Title: Detergent-insoluble fraction of human CT27 trophoblast stem cells (rows 1–261 of 4453)

Human trophoblast stem cells of the CT27 line were lysed in a mild NP-40 buffer, homogenized, freeze-thawed and centrifuged. The insoluble pellet was solubilized with SDS and analysed by label-free DIA mass spectrometry. This pellet is enriched in chromatin and detergent-resistant cytoskeleton. The study used it to look for chromatin-associated PREB, a protein highly expressed in placenta.

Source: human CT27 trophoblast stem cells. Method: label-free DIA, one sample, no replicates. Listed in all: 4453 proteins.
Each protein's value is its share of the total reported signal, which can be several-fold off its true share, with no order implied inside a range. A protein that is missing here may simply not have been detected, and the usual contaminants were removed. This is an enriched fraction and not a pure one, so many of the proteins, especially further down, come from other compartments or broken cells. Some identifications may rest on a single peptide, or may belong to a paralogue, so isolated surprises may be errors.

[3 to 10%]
Gene	Accession	Name	Usual location
ACTB	P60709	Actin, cytoplasmic 1	cytoplasm and cytoskeleton
H2AX	P16104	Histone H2AX	nucleus and chromosome
H2BC14	Q99879	Histone H2B type 1-M	nucleus and chromosome
H4C1	P62805	Histone H4	nucleus and chromosome
KRT8	P05787	Keratin, type II cytoskeletal 8	cytoplasm and nucleus

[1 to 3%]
Gene name	Accession	Description	Usual location
H1-4	P10412	Histone H1.4	nucleus and chromosome
H1-5	P16401	Histone H1.5	nucleus and chromosome
H2AC4/H2AC25/H2AC6	P04908	Histone H2A type 1-B/E	nucleus and chromosome
H3-7	Q5TEC6	Histone H3-7	nucleus and chromosome
HNRNPA1	P09651	Heterogeneous nuclear ribonucleoprotein A1	nucleus and cytoplasm
HNRNPC	P07910	Heterogeneous nuclear ribonucleoproteins C1/C2	nucleus
KRT18	P05783	Keratin, type I cytoskeletal 18	nucleus and cytoplasm
KRT19	P08727	Keratin, type I cytoskeletal 19	
RPS27A	P62979	Ubiquitin-ribosomal protein eS31 fusion protein	cytoplasm and nucleus
SRSF3	P84103	Serine/arginine-rich splicing factor 3	nucleus and cytoplasm

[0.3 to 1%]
Symbol	Accession	Protein name	Usual location
EEF1A1	P68104	Elongation factor 1-alpha 1	cytoplasm and nucleus
FLNB	O75369	Filamin-B	cytoplasm and cell cortex
H2AC11/H2AC7/H2AC20/…	P0C0S8	Histone H2A type 1	nucleus and chromosome
H2AZ1/H2AZ2	P0C0S5	Histone H2A.Z	nucleus and chromosome
H3C1/H3C15	P68431	Histone H3.1	nucleus and chromosome
HNRNPA2B1	P22626	Heterogeneous nuclear ribonucleoproteins A2/B1	nucleus and nucleoplasm
HNRNPU	Q00839	Heterogeneous nuclear ribonucleoprotein U	nucleus and chromosome
KRT7	P08729	Keratin, type II cytoskeletal 7	cytoplasm
LGALS1	P09382	Galectin-1	secreted and extracellular space
LMNA	P02545	Prelamin-A/C	nucleus and nucleoplasm
NPM1	P06748	Nucleophosmin	nucleus and nucleolus
PLEC	Q15149	Plectin	cytoplasm and cytoskeleton
SRSF7	Q16629	Serine/arginine-rich splicing factor 7	nucleus and cytoplasm
TPM4	P67936	Tropomyosin alpha-4 chain	cytoplasm and cytoskeleton
TUBB3	Q13509	Tubulin beta-3 chain	cytoplasm and cytoskeleton
TUBB6	Q9BUF5	Tubulin beta-6 chain	cytoplasm and cytoskeleton

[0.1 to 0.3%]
Symbol	Protein id	Description	Usual location
ACTN4	O43707	Alpha-actinin-4	nucleus and cytoplasm
ADAR	P55265	Double-stranded RNA-specific adenosine deaminase	cytoplasm and nucleus
AHNAK	Q09666	Neuroblast differentiation-associated protein AHNAK	nucleus
ALYREF	Q86V81	THO complex subunit 4	nucleus and cytoplasm
ANXA2	P07355	Annexin A2	secreted and extracellular space
BANF1	O75531	Barrier-to-autointegration factor	nucleus and chromosome
CALM1/CALM2/CALM3	P0DP23	Calmodulin-1	cytoplasm and cytoskeleton
CAPZA1	P52907	F-actin-capping protein subunit alpha-1	cytoplasm and cytoskeleton
CBX3	Q13185	Chromobox protein homolog 3	nucleus
CLTC	Q00610	Clathrin heavy chain 1	cytoplasmic vesicle membrane and membrane
CORO1C	Q9ULV4	Coronin-1C	cell membrane and cell projection
COX4I1	P13073	Cytochrome c oxidase subunit 4 isoform 1, mitochondrial	mitochondrion
COX5A	P20674	Cytochrome c oxidase subunit 5A, mitochondrial	mitochondrion
COX5B	P10606	Cytochrome c oxidase subunit 5B, mitochondrial	mitochondrion
COX6B1	P14854	Cytochrome c oxidase subunit 6B1	mitochondrion
DBN1	Q16643	Drebrin	cytoplasm and cell projection
DDX17	Q92841	Probable ATP-dependent RNA helicase DDX17	nucleus and nucleolus
DDX21	Q9NR30	Nucleolar RNA helicase 2	nucleus and nucleolus
DDX39B	Q13838	Spliceosome RNA helicase DDX39B	nucleus and cytoplasm
DDX5	P17844	Probable ATP-dependent RNA helicase DDX5	nucleus and nucleolus
DHX9	Q08211	ATP-dependent RNA helicase A	nucleus and nucleoplasm
DSG2	Q14126	Desmoglein-2	cell membrane and cell junction
DSP	P15924	Desmoplakin	cell junction and desmosome
EEF1A2	Q05639	Elongation factor 1-alpha 2	endoplasmic reticulum
EIF4A3	P38919	Eukaryotic initiation factor 4A-III	nucleus and cytoplasm
ELAVL1	Q15717	ELAV-like protein 1	cytoplasm and nucleus
FAU	P62861	Ubiquitin-like FUBI-ribosomal protein eS30 fusion protein	cytoplasm and nucleus
FBL	P22087	rRNA 2'-O-methyltransferase fibrillarin	nucleus and nucleolus
FLNA	P21333	Filamin-A	cytoplasm and cell cortex
FLNC	Q14315	Filamin-C	cytoplasm and membrane
FOLR1	P15328	Folate receptor alpha	cell membrane and apical cell membrane
FUS	P35637	RNA-binding protein FUS	nucleus
GAR1	Q9NY12	H/ACA ribonucleoprotein complex subunit 1	nucleus and nucleolus
H1-0	P07305	Histone H1.0	nucleus and chromosome
H2BC26	Q8N257	Histone H2B type 3-B	nucleus and chromosome
HMGA2	P52926	High mobility group protein HMGI-C	nucleus
HMGB1	P09429	High mobility group protein B1	nucleus and chromosome
HNRNPAB	Q99729	Heterogeneous nuclear ribonucleoprotein A/B	nucleus and cytoplasm
HNRNPD	Q14103	Heterogeneous nuclear ribonucleoprotein D0	nucleus and cytoplasm
HNRNPDL	O14979	Heterogeneous nuclear ribonucleoprotein D-like	nucleus and cytoplasm
HNRNPH1	P31943	Heterogeneous nuclear ribonucleoprotein H	nucleus and nucleoplasm
HNRNPH3	P31942	Heterogeneous nuclear ribonucleoprotein H3	nucleus
HNRNPK	P61978	Heterogeneous nuclear ribonucleoprotein K	cytoplasm and nucleus
HNRNPL	P14866	Heterogeneous nuclear ribonucleoprotein L	nucleus and nucleoplasm
HNRNPM	P52272	Heterogeneous nuclear ribonucleoprotein M	nucleus and nucleolus
HNRNPR	O43390	Heterogeneous nuclear ribonucleoprotein R	nucleus and microsome
HNRNPUL2	Q1KMD3	Heterogeneous nuclear ribonucleoprotein U-like protein 2	nucleus
HSPA5	P11021	Endoplasmic reticulum chaperone BiP	endoplasmic reticulum and melanosome
HSPA8	P11142	Heat shock cognate 71 kDa protein	cytoplasm and melanosome
HSPA9	P38646	Stress-70 protein, mitochondrial	mitochondrion and nucleus
HSPD1	P10809	60 kDa heat shock protein, mitochondrial	mitochondrion
IGF2BP1	Q9NZI8	Insulin-like growth factor 2 mRNA-binding protein 1	nucleus and cytoplasm
ILF3	Q12906	Interleukin enhancer-binding factor 3	nucleus and nucleolus
JUP	P14923	Junction plakoglobin	cell junction and adherens junction
KHSRP	Q92945	Far upstream element-binding protein 2	nucleus and cytoplasm
LIMA1	Q9UHB6	LIM domain and actin-binding protein 1	cytoplasm and cell junction
LMNB1	P20700	Lamin-B1	nucleus
LMNB2	Q03252	Lamin-B2	nucleus
MACROH2A1	O75367	Core histone macro-H2A.1	nucleus and chromosome
MATR3	P43243	Matrin-3	nucleus
MYH9	P35579	Myosin-9	cytoplasm and cytoskeleton
MYL12B/MYL12A	O14950	Myosin regulatory light chain 12B	
MYL6	P60660	Myosin light polypeptide 6	
NCL	P19338	Nucleolin	nucleus and nucleolus
NONO	Q15233	Non-POU domain-containing octamer-binding protein	nucleus and nucleolus
NOP56	O00567	Nucleolar protein 56	nucleus and nucleolus
PDIA3	P30101	Protein disulfide-isomerase A3	endoplasmic reticulum and melanosome
PKP2	Q99959	Plakophilin-2	nucleus and cell junction
PPIA	P62937	Peptidyl-prolyl cis-trans isomerase A	cytoplasm and secreted
PPIB	P23284	Peptidyl-prolyl cis-trans isomerase B	virion and endoplasmic reticulum
PTBP1	P26599	Polypyrimidine tract-binding protein 1	nucleus
PTBP2	Q9UKA9	Polypyrimidine tract-binding protein 2	nucleus
RBM3	P98179	RNA-binding protein 3	nucleus and cytoplasm
RBMX	P38159	RNA-binding motif protein, X chromosome	nucleus
RCC1	P18754	Regulator of chromosome condensation	nucleus and chromosome
RNPS1	Q15287	RNA-binding protein with serine-rich domain 1	nucleus and cytoplasm
RPL18	Q07020	Large ribosomal subunit protein eL18	cytoplasm and cytosol
RPL24	P83731	Large ribosomal subunit protein eL24	cytoplasm
RPL26	P61254	Large ribosomal subunit protein uL24	cytoplasm
RPL6	Q02878	Large ribosomal subunit protein eL6	cytoplasm and cytosol
RPLP2	P05387	Large ribosomal subunit protein P2	
RPS3A	P61247	Small ribosomal subunit protein eS1	cytoplasm and nucleus
RPS5	P46782	Small ribosomal subunit protein uS7	cytoplasm and nucleus
SAFB	Q15424	Scaffold attachment factor B1	nucleus
SAP18	O00422	Histone deacetylase complex subunit SAP18	nucleus and cytoplasm
SFPQ	P23246	Splicing factor, proline- and glutamine-rich	nucleus and cytoplasm
SNU13	P55769	NHP2-like protein 1	nucleus and nucleolus
SPTAN1	Q13813	Spectrin alpha chain, non-erythrocytic 1	cytoplasm and cytoskeleton
SRSF1	Q07955	Serine/arginine-rich splicing factor 1	cytoplasm and nucleus
SRSF4	Q08170	Serine/arginine-rich splicing factor 4	nucleus
TFAM	Q00059	Transcription factor A, mitochondrial	mitochondrion
TMOD3	Q9NYL9	Tropomodulin-3	cytoplasm and cytoskeleton
TMPO	P42166	Lamina-associated polypeptide 2, isoform alpha	nucleus and chromosome
TOMM20	Q15388	Mitochondrial import receptor subunit TOM20 homolog	mitochondrion
TPM1	P09493	Tropomyosin alpha-1 chain	cytoplasm and cytoskeleton
TUBA4A	P68366	Tubulin alpha-4A chain	cytoplasm and cytoskeleton
TUBB	P07437	Tubulin beta chain	cytoplasm and cytoskeleton
TUBB4B	P68371	Tubulin beta-4B chain	cytoplasm and cytoskeleton
VDAC1	P21796	Non-selective voltage-gated ion channel VDAC1	mitochondrion and cell membrane
VDAC2	P45880	Non-selective voltage-gated ion channel VDAC2	mitochondrion and membrane
WDR36	Q8NI36	WD repeat-containing protein 36	nucleus and nucleolus
XRCC5	P13010	X-ray repair cross-complementing protein 5	nucleus and nucleolus

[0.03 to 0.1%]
Symbol	Protein id	Name	Usual location
ACIN1	Q9UKV3	Apoptotic chromatin condensation inducer in the nucleus	nucleus and nucleoplasm
ACTN1	P12814	Alpha-actinin-1	cytoplasm and cytoskeleton
AP2M1	Q96CW1	AP-2 complex subunit mu	cell membrane and membrane
ARPC3	O15145	Actin-related protein 2/3 complex subunit 3	cytoplasm and cytoskeleton
ATP5F1A	P25705	ATP synthase F(1) complex subunit alpha, mitochondrial	mitochondrion and cell membrane
ATP5F1B	P06576	ATP synthase F(1) complex subunit beta, mitochondrial	mitochondrion
ATP6V0D1	P61421	V-type proton ATPase subunit d 1	membrane and lysosome
ATP6V1B2	P21281	V-type proton ATPase subunit B, brain isoform	apical cell membrane and melanosome
BASP1	P80723	Brain acid soluble protein 1	cell membrane and cell projection
BOP1	Q14137	Ribosome biogenesis protein BOP1	nucleus and nucleolus
CALD1	Q05682	Caldesmon	cytoplasm and cytoskeleton
CAPZB	P47756	F-actin-capping protein subunit beta	cytoplasm and cytoskeleton
CDH1	P12830	Cadherin-1	cell junction and adherens junction
CGN	Q9P2M7	Cingulin	cell junction and tight junction
CHTOP	Q9Y3Y2	Chromatin target of PRMT1 protein	nucleus and nucleolus
CLTA	P09496	Clathrin light chain A	cytoplasmic vesicle membrane and membrane
COX6A1	P12074	Cytochrome c oxidase subunit 6A1, mitochondrial	mitochondrion
CTNNA1	P35221	Catenin alpha-1	cytoplasm and cytoskeleton
CTNNB1	P35222	Catenin beta-1	cytoplasm and nucleus
DAZAP1	Q96EP5	DAZ-associated protein 1	cytoplasm and nucleus
DDX27	Q96GQ7	Probable ATP-dependent RNA helicase DDX27	nucleus and nucleolus
DEK	P35659	Protein DEK	nucleus
DKC1	O60832	H/ACA ribonucleoprotein complex subunit DKC1	nucleus and nucleolus
DNTTIP2	Q5QJE6	Deoxynucleotidyltransferase terminal-interacting protein 2	nucleus and nucleolus
DSG3	P32926	Desmoglein-3	cell membrane and cell junction
EEF2	P13639	Elongation factor 2	cytoplasm and nucleus
EPPK1	P58107	Epiplakin	cytoplasm and cytoskeleton
ERLIN2	O94905	Erlin-2	endoplasmic reticulum
ERP29	P30040	Endoplasmic reticulum resident protein 29	endoplasmic reticulum and melanosome
FAM83H	Q6ZRV2	Protein FAM83H	cytoplasm and cytoskeleton
FTSJ3	Q8IY81	pre-rRNA 2'-O-ribose RNA methyltransferase FTSJ3	nucleus and nucleolus
FUBP3	Q96I24	Far upstream element-binding protein 3	nucleus
GAPDH	P04406	Glyceraldehyde-3-phosphate dehydrogenase	cytoplasm and cytosol
HMGA1	P17096	High mobility group protein HMG-I/HMG-Y	nucleus and chromosome
HNRNPA0	Q13151	Heterogeneous nuclear ribonucleoprotein A0	nucleus
HP1BP3	Q5SSJ5	Heterochromatin protein 1-binding protein 3	nucleus and chromosome
HSP90AA1	P07900	Heat shock protein HSP 90-alpha	nucleus and cytoplasm
HSPA1L	P34931	Heat shock 70 kDa protein 1-like	
HSPE1	P61604	10 kDa heat shock protein, mitochondrial	mitochondrion
IMMT	Q16891	MICOS complex subunit MIC60	mitochondrion
KHDRBS1	Q07666	KH domain-containing, RNA-binding, signal transduction-associated protein 1	nucleus and cytoplasm
KPNA2	P52292	Importin subunit alpha-1	cytoplasm and nucleus
LAMB1	P07942	Laminin subunit beta-1	secreted and extracellular space
LAMC1	P11047	Laminin subunit gamma-1	secreted and extracellular space
LRRC59	Q96AG4	Leucine-rich repeat-containing protein 59	microsome membrane and endoplasmic reticulum
MAK16	Q9BXY0	Protein MAK16 homolog	nucleus and nucleolus
MDH2	P40926	Malate dehydrogenase, mitochondrial	mitochondrion
MT-CO2	P00403	Cytochrome c oxidase subunit 2	mitochondrion
MYH10	P35580	Myosin-10	cell projection and lamellipodium
NIFK	Q9BYG3	MKI67 FHA domain-interacting nucleolar phosphoprotein	nucleus and nucleolus
NOLC1	Q14978	Nucleolar and coiled-body phosphoprotein 1	nucleus and nucleolus
NOP16	Q9Y3C1	Nucleolar protein 16	nucleus and nucleolus
NOP2	P46087	28S rRNA (cytosine(4447)-C(5))-methyltransferase	nucleus and nucleolus
NOP58	Q9Y2X3	Nucleolar protein 58	nucleus and nucleolus
NUP35	Q8NFH5	Nucleoporin NUP35	nucleus and nuclear pore complex
P4HB	P07237	Protein disulfide-isomerase	endoplasmic reticulum and melanosome
PALM2AKAP2	Q9Y2D5	PALM2-AKAP2 fusion protein	apical cell membrane
PARP1	P09874	Poly [ADP-ribose] polymerase 1	chromosome and nucleus
PCBP1	Q15365	Poly(rC)-binding protein 1	nucleus and cytoplasm
PCBP2	Q15366	Poly(rC)-binding protein 2	nucleus and cytoplasm
PDIA6	Q15084	Protein disulfide-isomerase A6	endoplasmic reticulum and cell membrane
PDLIM1	O00151	PDZ and LIM domain protein 1	cytoplasm and cytoskeleton
PKP3	Q9Y446	Plakophilin-3	nucleus and cell junction
PNN	Q9H307	Pinin	nucleus and cell junction
PSIP1	O75475	PC4 and SFRS1-interacting protein	nucleus
PSPC1	Q8WXF1	Paraspeckle component 1	nucleus and nucleolus
RALY	Q9UKM9	RNA-binding protein Raly	nucleus
RBM14	Q96PK6	RNA-binding protein 14	nucleus and nucleolus
RBM25	P49756	RNA-binding protein 25	nucleus and cytoplasm
RPL10	P27635	Large ribosomal subunit protein uL16	cytoplasm
RPL10A	P62906	Large ribosomal subunit protein uL1	cytoplasm
RPL12	P30050	Large ribosomal subunit protein uL11	cytoplasm
RPL13	P26373	Large ribosomal subunit protein eL13	cytoplasm
RPL13A	P40429	Large ribosomal subunit protein uL13	cytoplasm
RPL23	P62829	Large ribosomal subunit protein uL14	cytoplasm
RPL23A	P62750	Large ribosomal subunit protein uL23	cytoplasm and nucleus
RPL27	P61353	Large ribosomal subunit protein eL27	cytoplasm and cytosol
RPL27A	P46776	Large ribosomal subunit protein uL15	cytoplasm
RPL29	P47914	Large ribosomal subunit protein eL29	cytoplasm
RPL35A	P18077	Large ribosomal subunit protein eL33	cytoplasm
RPL4	P36578	Large ribosomal subunit protein uL4	cytoplasm
RPL5	P46777	Large ribosomal subunit protein uL18	cytoplasm and nucleus
RPL7	P18124	Large ribosomal subunit protein uL30	cytoplasm
RPL7A	P62424	Large ribosomal subunit protein eL8	cytoplasm
RPL7L1	Q6DKI1	Ribosomal protein uL30-like	
RPLP1	P05386	Large ribosomal subunit protein P1	
RPS13	P62277	Small ribosomal subunit protein uS15	cytoplasm and nucleus
RPS14	P62263	Small ribosomal subunit protein uS11	cytoplasm and nucleus
RPS15A	P62244	Small ribosomal subunit protein uS8	cytoplasm and nucleus
RPS19	P39019	Small ribosomal subunit protein eS19	cytoplasm and nucleus
RPS2	P15880	Small ribosomal subunit protein uS5	cytoplasm and nucleus
RPS4X	P62701	Small ribosomal subunit protein eS4, X isoform	cytoplasm and nucleus
RPS6	P62753	Small ribosomal subunit protein eS6	cytoplasm and nucleus
RPS8	P62241	Small ribosomal subunit protein eS8	cytoplasm and membrane
RPSA	P08865	Small ribosomal subunit protein uS2	cell membrane and cytoplasm
RRP9	O43818	U3 small nucleolar RNA-interacting protein 2	nucleus and nucleolus
RRS1	Q15050	Ribosome biogenesis regulatory protein homolog	nucleus and nucleolus
RSL1D1	O76021	Ribosomal L1 domain-containing protein 1	nucleus and nucleolus
RSL24D1	Q9UHA3	Probable ribosome biogenesis protein RLP24	nucleus and nucleolus
SAFB2	Q14151	Scaffold attachment factor B2	cytoplasm and nucleus
SARNP	P82979	SAP domain-containing ribonucleoprotein	nucleus
SLC25A5	P05141	ADP/ATP translocase 2	mitochondrion and membrane
SLC25A6	P12236	ADP/ATP translocase 3	mitochondrion and membrane
SLIRP	Q9GZT3	SRA stem-loop-interacting RNA-binding protein, mitochondrial	mitochondrion and nucleus
SNRNP200	O75643	U5 small nuclear ribonucleoprotein 200 kDa helicase	nucleus
SNRNP70	P08621	U1 small nuclear ribonucleoprotein 70 kDa	nucleus and nucleoplasm
SNRPE	P62304	Small nuclear ribonucleoprotein E	cytoplasm and cytosol
SPTBN1	Q01082	Spectrin beta chain, non-erythrocytic 1	cytoplasm and cytoskeleton
SRP9	P49458	Signal recognition particle 9 kDa protein	cytoplasm
SRSF10	O75494	Serine/arginine-rich splicing factor 10	nucleus and cytoplasm
SRSF2	Q01130	Serine/arginine-rich splicing factor 2	nucleus and nucleoplasm
SRSF6	Q13247	Serine/arginine-rich splicing factor 6	nucleus
SRSF9	Q13242	Serine/arginine-rich splicing factor 9	nucleus
SYNCRIP	O60506	Heterogeneous nuclear ribonucleoprotein Q	cytoplasm and microsome
TAF15	Q92804	TATA-binding protein-associated factor 2N	nucleus and cytoplasm
THRAP3	Q9Y2W1	Thyroid hormone receptor-associated protein 3	nucleus and nucleoplasm
TJP1	Q07157	Tight junction protein 1	cell membrane and cell junction
TOMM6	Q96B49	Mitochondrial import receptor subunit TOM6 homolog	mitochondrion
TOMM7	Q9P0U1	Mitochondrial import receptor subunit TOM7 homolog	mitochondrion
TOP1	P11387	DNA topoisomerase 1	nucleus and nucleolus
TOP2A	P11388	DNA topoisomerase 2-alpha	cytoplasm and nucleus
TOR1AIP1	Q5JTV8	Torsin-1A-interacting protein 1	nucleus
TPM3	P06753	Tropomyosin alpha-3 chain	cytoplasm and cytoskeleton
TRA2B	P62995	Transformer-2 protein homolog beta	nucleus
TRIM29	Q14134	Tripartite motif-containing protein 29	cytoplasm and lysosome
UQCRH	P07919	Cytochrome b-c1 complex subunit 6, mitochondrial	mitochondrion
XRN2	Q9H0D6	5'-3' exoribonuclease 2	nucleus and nucleolus
ZNF326	Q5BKZ1	DBIRD complex subunit ZNF326	nucleus

Histones lead the list, alongside keratins 7, 8, 18 and 19, the simple-epithelial intermediate filaments typical of trophoblast, which resist detergent extraction. Mitochondrial membrane proteins (TOMM20, VDAC1, COX5A) and desmoplakin also appear, so the pellet carries membranes and junctions as well as chromatin. The replicates are technical repeats from a single cell line, not independent biological samples.